Mus musculus Eppin (Eppin)

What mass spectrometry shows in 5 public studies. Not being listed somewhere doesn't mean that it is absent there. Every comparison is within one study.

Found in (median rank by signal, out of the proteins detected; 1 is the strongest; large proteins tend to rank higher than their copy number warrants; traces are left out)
* sperm | rank 2100 of 4200 (3 studies, 520 to 2600)
* testis | rank 2900 of 6800 (2 studies, 2500 to 3300)

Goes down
* Mov10l1 conditional knockout vs littermate control — testes of adult mice — 2.3× (n=5)